**At1g77480 – Aspartic proteinase Asp1, Arabidopsis thaliana**

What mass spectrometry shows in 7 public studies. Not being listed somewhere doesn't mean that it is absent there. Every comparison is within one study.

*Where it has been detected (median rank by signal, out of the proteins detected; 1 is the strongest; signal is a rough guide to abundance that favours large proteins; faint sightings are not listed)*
• mature pollen: rank 1000 of 3700 (1 study)
• seed: rank 2300 of 7800 (1 study)
• leaf: rank 2500 of 4300 (1 study)
• whole plant: rank 4700 of 10000 (1 study)
• seedling: rank 4100 of 5800 (1 study)

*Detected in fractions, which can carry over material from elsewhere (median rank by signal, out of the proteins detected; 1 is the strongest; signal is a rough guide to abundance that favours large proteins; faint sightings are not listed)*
• seed, polysomes: rank 1400 of 6400 (1 study)

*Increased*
• carbon starvation vs control with carbon, in atg7 knockout — Arabidopsis thaliana plants — quantified only in atg7 carbon starvation (n=4)
• nitrogen starvation vs control with nitrogen, in atg7 knockout — Arabidopsis thaliana plants — 1.8x (n=4)
• carbon starvation vs control with carbon, in atg8 nine-gene mutant — Arabidopsis thaliana plants — quantified only in atg8 carbon starvation (n=4)